Vinculin (APZ42_022226), Daphnia magna

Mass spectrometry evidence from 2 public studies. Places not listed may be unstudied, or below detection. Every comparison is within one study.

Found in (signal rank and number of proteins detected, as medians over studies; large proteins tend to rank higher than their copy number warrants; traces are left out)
- whole body — no. 310 of 4400 (1 study)
- whole organism — no. 300 of 2300 (1 study)
- gut — no. 490 of 5000 (1 study)